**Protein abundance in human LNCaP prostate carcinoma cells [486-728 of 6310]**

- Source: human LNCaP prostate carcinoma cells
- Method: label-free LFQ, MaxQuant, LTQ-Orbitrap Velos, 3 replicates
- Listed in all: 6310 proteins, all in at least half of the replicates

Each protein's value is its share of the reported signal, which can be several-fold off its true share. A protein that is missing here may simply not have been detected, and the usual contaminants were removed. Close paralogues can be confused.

- RBM12, RNA-binding protein 12	0.051%
- PGM1, Phosphoglucomutase-1	0.051%
- SLC25A5, ADP/ATP translocase 2	0.051%
- STRAP, Serine-threonine kinase receptor-associated protein	0.051%
- RPL8, Large ribosomal subunit protein uL2	0.051%
- GSTO1, Glutathione S-transferase omega-1	0.051%
- GOLGB1, Golgin subfamily B member 1	0.051%
- TXNRD2, Thioredoxin reductase 2, mitochondrial	0.051%
- EIF3D, Eukaryotic translation initiation factor 3 subunit D	0.05%
- NAT10, RNA cytidine acetyltransferase	0.05%
- HDAC1, Histone deacetylase 1	0.05%
- HSD17B10, 3-hydroxyacyl-CoA dehydrogenase type-2	0.05%
- CCT4, T-complex protein 1 subunit delta	0.05%
- BSG, Basigin	0.05%
- MRTO4, mRNA turnover protein 4 homolog	0.05%
- PUF60, Poly(U)-binding-splicing factor PUF60	0.05%
- PDS5B, Sister chromatid cohesion protein PDS5 homolog B	0.05%
- PPP2CB, Serine/threonine-protein phosphatase 2A catalytic subunit beta isoform	0.05%
- DDX42, ATP-dependent RNA helicase DDX42	0.049%
- HMGB2, High mobility group protein B2	0.049%
- FTSJ3, pre-rRNA 2'-O-ribose RNA methyltransferase FTSJ3	0.049%
- PSMD1, 26S proteasome non-ATPase regulatory subunit 1	0.049%
- PBRM1, Protein polybromo-1	0.049%
- PPP2R2A, Serine/threonine-protein phosphatase 2A 55 kDa regulatory subunit B alpha isoform	0.049%
- PRPF19, Pre-mRNA-processing factor 19	0.049%
- ETFDH, Electron transfer flavoprotein-ubiquinone oxidoreductase, mitochondrial	0.049%
- ABHD10, Palmitoyl-protein thioesterase ABHD10, mitochondrial	0.049%
- MIF, Macrophage migration inhibitory factor	0.048%
- CTBS, Di-N-acetylchitobiase	0.048%
- NUP93, Nuclear pore complex protein Nup93	0.048%
- MYO1C, Unconventional myosin-Ic	0.048%
- UGDH, UDP-glucose 6-dehydrogenase	0.048%
- GTF2I, General transcription factor II-I	0.048%
- SERPINB6, Serpin B6	0.048%
- FUS, RNA-binding protein FUS	0.048%
- RPN2, Dolichyl-diphosphooligosaccharide--protein glycosyltransferase subunit 2	0.048%
- U2AF2, Splicing factor U2AF 65 kDa subunit	0.047%
- CCT7, T-complex protein 1 subunit eta	0.047%
- OTUB1, Ubiquitin thioesterase OTUB1	0.047%
- ACOX1, Peroxisomal acyl-coenzyme A oxidase 1	0.047%
- AADAT, Kynurenine/alpha-aminoadipate aminotransferase, mitochondrial	0.047%
- HINT1, Adenosine 5'-monophosphoramidase HINT1	0.047%
- PFKM, ATP-dependent 6-phosphofructokinase, muscle type	0.047%
- ERP44, Endoplasmic reticulum resident protein 44	0.047%
- THNSL1, Threonine synthase-like 1	0.047%
- PGD, 6-phosphogluconate dehydrogenase, decarboxylating	0.047%
- HNRNPA0, Heterogeneous nuclear ribonucleoprotein A0	0.047%
- NIT2, Omega-amidase NIT2	0.047%
- ANK3, Ankyrin-3	0.047%
- SF3B2, Splicing factor 3B subunit 2	0.047%
- EIF3L, Eukaryotic translation initiation factor 3 subunit L	0.047%
- USO1, General vesicular transport factor p115	0.047%
- G3BP1, Ras GTPase-activating protein-binding protein 1	0.047%
- ALDH9A1, 4-trimethylaminobutyraldehyde dehydrogenase	0.046%
- DSTN, Destrin	0.046%
- ATP2B4, Plasma membrane calcium-transporting ATPase 4	0.046%
- COX6C, Cytochrome c oxidase subunit 6C	0.046%
- RSL1D1, Ribosomal L1 domain-containing protein 1	0.046%
- ANP32B, Acidic leucine-rich nuclear phosphoprotein 32 family member B	0.046%
- PSPH, Phosphoserine phosphatase	0.046%
- TFAM, Transcription factor A, mitochondrial	0.046%
- RPLP2, Large ribosomal subunit protein P2	0.046%
- SLC4A4, Electrogenic sodium bicarbonate cotransporter 1	0.046%
- KTN1, Kinectin	0.046%
- DAD1, Dolichyl-diphosphooligosaccharide--protein glycosyltransferase subunit DAD1	0.046%
- MTAP, S-methyl-5'-thioadenosine phosphorylase	0.046%
- PLIN3, Perilipin-3	0.046%
- LONP1, Lon protease homolog, mitochondrial	0.045%
- G3BP2, Ras GTPase-activating protein-binding protein 2	0.045%
- NUP155, Nuclear pore complex protein Nup155	0.045%
- GFM1, Elongation factor G, mitochondrial	0.045%
- PDHA1, Pyruvate dehydrogenase E1 component subunit alpha, somatic form, mitochondrial	0.045%
- DDOST, Dolichyl-diphosphooligosaccharide--protein glycosyltransferase 48 kDa subunit	0.044%
- TRIM25, E3 ubiquitin/ISG15 ligase TRIM25	0.044%
- HNRNPA1, Heterogeneous nuclear ribonucleoprotein A1	0.044%
- PSMA7, Proteasome subunit alpha type-7	0.044%
- PLXNB2, Plexin-B2	0.044%
- IDH3A, Isocitrate dehydrogenase [NAD] subunit alpha, mitochondrial	0.044%
- TRIM4, E3 ubiquitin-protein ligase TRIM4	0.044%
- GGCT, Gamma-glutamylcyclotransferase	0.044%
- RPS10/RPS10P5, Small ribosomal subunit protein eS10	0.044%
- SMARCA5, SWI/SNF-related matrix-associated actin-dependent regulator of chromatin subfamily A member 5	0.044%
- RBM39, RNA-binding protein 39	0.044%
- NAE1, NEDD8-activating enzyme E1 regulatory subunit	0.044%
- SLC25A1, Tricarboxylate transport protein, mitochondrial	0.044%
- NDUFA13, NADH dehydrogenase [ubiquinone] 1 alpha subcomplex subunit 13	0.044%
- PC, Pyruvate carboxylase, mitochondrial	0.044%
- RPL27A, Large ribosomal subunit protein uL15	0.044%
- PTCD3, Small ribosomal subunit protein mS39	0.044%
- COPS2, COP9 signalosome complex subunit 2	0.043%
- NUCB2, Nucleobindin-2	0.043%
- GATD3, Glutamine amidotransferase-like class 1 domain-containing protein 3, mitochondrial	0.043%
- HEATR1, HEAT repeat-containing protein 1	0.043%
- FKBP5, Peptidyl-prolyl cis-trans isomerase FKBP5	0.043%
- KIF5B, Kinesin-1 heavy chain	0.043%
- SRRT, Serrate RNA effector molecule homolog	0.043%
- EIF4H, Eukaryotic translation initiation factor 4H	0.043%
- AP1B1, AP-1 complex subunit beta-1	0.042%
- CMAS, N-acylneuraminate cytidylyltransferase	0.042%
- EIF4A3, Eukaryotic initiation factor 4A-III	0.042%
- PABPN1, Polyadenylate-binding protein 2	0.042%
- CMPK1, UMP-CMP kinase	0.042%
- ATP5PD, ATP synthase peripheral stalk subunit d, mitochondrial	0.042%
- PSMB3, Proteasome subunit beta type-3	0.042%
- TXNL1, Thioredoxin-like protein 1	0.042%
- GALNT7, N-acetylgalactosaminyltransferase 7	0.042%
- RCC1, Regulator of chromosome condensation	0.042%
- CCT6A, T-complex protein 1 subunit zeta	0.042%
- CHD4, Chromodomain-helicase-DNA-binding protein 4	0.042%
- ERH, Enhancer of rudimentary homolog	0.042%
- PPT1, Palmitoyl-protein thioesterase 1	0.042%
- ACOT1, Acyl-coenzyme A thioesterase 1	0.042%
- CAPZB, F-actin-capping protein subunit beta	0.042%
- RPL23A, Large ribosomal subunit protein uL23	0.042%
- TPD52, Tumor protein D52	0.042%
- TM9SF3, Transmembrane 9 superfamily member 3	0.042%
- SNU13, NHP2-like protein 1	0.042%
- ETF1, Eukaryotic peptide chain release factor subunit 1	0.042%
- EIF6, Eukaryotic translation initiation factor 6	0.042%
- DDT/DDTL, D-dopachrome decarboxylase	0.041%
- SRP68, Signal recognition particle subunit SRP68	0.041%
- SEC23IP, SEC23-interacting protein	0.041%
- ASS1, Argininosuccinate synthase	0.041%
- DDX18, ATP-dependent RNA helicase DDX18	0.041%
- MRPS5, Small ribosomal subunit protein uS5m	0.041%
- PSMA1, Proteasome subunit alpha type-1	0.041%
- UPF1, Regulator of nonsense transcripts 1	0.041%
- GART, Trifunctional purine biosynthetic protein adenosine-3	0.041%
- BCAP31, B-cell receptor-associated protein 31	0.041%
- RPL7A, Large ribosomal subunit protein eL8	0.041%
- ENSA, Alpha-endosulfine	0.041%
- MGST3, Glutathione S-transferase 3, mitochondrial	0.041%
- TRMT10C, tRNA methyltransferase 10 homolog C	0.041%
- COX4I1, Cytochrome c oxidase subunit 4 isoform 1, mitochondrial	0.041%
- MTDH, Protein LYRIC	0.041%
- SEC31A, Protein transport protein Sec31A	0.041%
- RPL23, Large ribosomal subunit protein uL14	0.041%
- SSR4, Translocon-associated protein subunit delta	0.04%
- NUDT21, Cleavage and polyadenylation specificity factor subunit 5	0.04%
- LRRC59, Leucine-rich repeat-containing protein 59	0.04%
- HSP90AB2P, Putative heat shock protein HSP 90-beta 2	0.04%
- BZW1, eIF5-mimic protein 2	0.04%
- SRP72, Signal recognition particle subunit SRP72	0.04%
- TIMM50, Mitochondrial import inner membrane translocase subunit TIM50	0.04%
- NUDT19, Acyl-coenzyme A diphosphatase NUDT19	0.04%
- HSPE1, 10 kDa heat shock protein, mitochondrial	0.04%
- RPL9, Large ribosomal subunit protein uL6	0.04%
- UFL1, E3 UFM1-protein ligase 1	0.04%
- BOP1, Ribosome biogenesis protein BOP1	0.04%
- LYPLA1, Acyl-protein thioesterase 1	0.04%
- DCXR, L-xylulose reductase	0.04%
- SOD1, Superoxide dismutase [Cu-Zn]	0.04%
- ELOB, Elongin-B	0.04%
- H3-7, Histone H3-7	0.039%
- TXNDC5, Thioredoxin domain-containing protein 5	0.039%
- GUSB, Beta-glucuronidase	0.039%
- MPST, 3-mercaptopyruvate sulfurtransferase	0.039%
- H2BC4/H2BC14, Histone H2B type 1-C/E/F/G/I	0.039%
- SLC25A22, Mitochondrial glutamate carrier 1	0.039%
- LARP1, La-related protein 1	0.039%
- RPS27L/RPS27, Ribosomal protein eS27-like	0.039%
- ACAD9, Complex I assembly factor ACAD9, mitochondrial	0.039%
- H1-0, Histone H1.0	0.039%
- TUBA1C, Tubulin alpha-1C chain	0.039%
- UBA3, NEDD8-activating enzyme E1 catalytic subunit	0.039%
- SNRNP40, U5 small nuclear ribonucleoprotein 40 kDa protein	0.039%
- HSPH1, Heat shock protein 105 kDa	0.039%
- PDIA5, Protein disulfide-isomerase A5	0.039%
- DNAJA2, DnaJ homolog subfamily A member 2	0.039%
- PNP, Purine nucleoside phosphorylase	0.039%
- PSMB7, Proteasome subunit beta type-7	0.039%
- CACYBP, Calcyclin-binding protein	0.039%
- SRP14, Signal recognition particle 14 kDa protein	0.038%
- SNRPC, U1 small nuclear ribonucleoprotein C	0.038%
- SLC25A13, Electrogenic aspartate/glutamate antiporter SLC25A13, mitochondrial	0.038%
- PSMC5, 26S proteasome regulatory subunit 8	0.038%
- COPZ1, Coatomer subunit zeta-1	0.038%
- CDC5L, Cell division cycle 5-like protein	0.038%
- SUB1, Activated RNA polymerase II transcriptional coactivator p15	0.038%
- P4HA1, Prolyl 4-hydroxylase subunit alpha-1	0.038%
- SF3A1, Splicing factor 3A subunit 1	0.038%
- EIF2S1, Eukaryotic translation initiation factor 2 subunit 1	0.038%
- PITRM1, Presequence protease, mitochondrial	0.038%
- MDH1, Malate dehydrogenase, cytoplasmic	0.038%
- OSBP, Oxysterol-binding protein 1	0.038%
- SF3B3, Splicing factor 3B subunit 3	0.038%
- ADK, Adenosine kinase	0.038%
- FDXR, NADPH:adrenodoxin oxidoreductase, mitochondrial	0.038%
- EIF3C/EIF3CL, Eukaryotic translation initiation factor 3 subunit C	0.038%
- SEC13, Protein SEC13 homolog	0.038%
- RPRD1B, Regulation of nuclear pre-mRNA domain-containing protein 1B	0.037%
- TMEM43, Transmembrane protein 43	0.037%
- UTRN, Utrophin	0.037%
- SERBP1, SERPINE1 mRNA-binding protein 1	0.037%
- NIPSNAP2, Protein NipSnap homolog 2	0.037%
- DPP7, Dipeptidyl peptidase 2	0.037%
- GGH, Gamma-glutamyl hydrolase	0.037%
- NSFL1C, NSFL1 cofactor p47	0.037%
- SRM, Spermidine synthase	0.037%
- RAB14, Ras-related protein Rab-14	0.037%
- GALNT2, Polypeptide N-acetylgalactosaminyltransferase 2	0.037%
- RPL31, Large ribosomal subunit protein eL31	0.037%
- RNPEP, Putative uncharacterized protein RNPEP	0.037%
- PDCD11, Protein RRP5 homolog	0.037%
- BCAT2, Branched-chain-amino-acid aminotransferase, mitochondrial	0.037%
- CALM, cDNA FLJ75174, highly similar to Homo sapiens calmodulin 1 (phosphorylase kinase, delta), mRNA	0.037%
- PSMC4, 26S proteasome regulatory subunit 6B	0.037%
- HNRNPAB, Heterogeneous nuclear ribonucleoprotein A/B	0.036%
- SAMM50, Sorting and assembly machinery component 50 homolog	0.036%
- CISD1, CDGSH iron-sulfur domain-containing protein 1	0.036%
- TMED2, Transmembrane emp24 domain-containing protein 2	0.036%
- HIBADH, 3-hydroxyisobutyrate dehydrogenase, mitochondrial	0.036%
- GRPEL1, GrpE protein homolog 1, mitochondrial	0.036%
- MRPL37, Large ribosomal subunit protein mL37	0.036%
- DBI, Acyl-CoA-binding protein	0.036%
- AASS, Alpha-aminoadipic semialdehyde synthase, mitochondrial	0.036%
- G6PD, Glucose-6-phosphate 1-dehydrogenase	0.036%
- ARF6, ADP-ribosylation factor 6	0.036%
- PSME1, Proteasome activator complex subunit 1	0.036%
- RBM8A, RNA-binding protein 8A	0.036%
- TMED10, Transmembrane emp24 domain-containing protein 10	0.036%
- RMDN1, Regulator of microtubule dynamics protein 1	0.035%
- ENDOD1, Endonuclease domain-containing 1 protein	0.035%
- RPS19, Small ribosomal subunit protein eS19	0.035%
- CBX5, Chromobox protein homolog 5	0.035%
- ABAT, 4-aminobutyrate aminotransferase, mitochondrial	0.035%
- CPOX, Oxygen-dependent coproporphyrinogen-III oxidase, mitochondrial	0.035%
- VPS35, Vacuolar protein sorting-associated protein 35	0.035%
- EEF1B2, Elongation factor 1-beta	0.035%
- EIF3J, Eukaryotic translation initiation factor 3 subunit J	0.035%
- SUCLA2, Succinate--CoA ligase [ADP-forming] subunit beta, mitochondrial	0.035%
- MRPS23, Small ribosomal subunit protein mS23	0.035%
- EIF3M, Eukaryotic translation initiation factor 3 subunit M	0.035%
- EIF3G, Eukaryotic translation initiation factor 3 subunit G	0.035%
- LYPLAL1, Lysophospholipase-like protein 1	0.035%
- NLN, Neurolysin, mitochondrial	0.035%
- RANBP1, Ran-specific GTPase-activating protein	0.035%
- HMGCS2, Hydroxymethylglutaryl-CoA synthase, mitochondrial	0.035%
- FIS1, Mitochondrial fission 1 protein	0.035%
- SMU1, WD40 repeat-containing protein SMU1	0.035%
- NDUFA11, NADH dehydrogenase [ubiquinone] 1 alpha subcomplex subunit 11	0.035%
- SRSF1, Serine/arginine-rich splicing factor 1	0.035%
- UTP20, Small subunit processome component 20 homolog	0.035%